# Drosophila melanogaster FI15955p1 (Dmel\CG11882)

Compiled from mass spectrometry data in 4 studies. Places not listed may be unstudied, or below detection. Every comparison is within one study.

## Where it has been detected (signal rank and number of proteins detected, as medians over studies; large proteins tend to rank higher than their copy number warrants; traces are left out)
• prepupa — #2200 of 6900 (1 study)
• larva — #2900 of 5000 (1 study)
• testis — #3600 of 5700 (1 study)

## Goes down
• fat body of third instar Drosophila melanogaster larvae; POLγ exonuclease-deficient mtDNA mutator vs tamas wild-type control: 2.9-fold (n=4)

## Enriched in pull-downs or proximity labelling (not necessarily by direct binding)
• streptavidin pull-downs from testes lysates of Drosophila expressing GFP nanobody-TurboID; Cmb:GFP with GFP nanobody-TurboID vs flies without Cmb:GFP: quantified only in Cmb:GFP (n=3)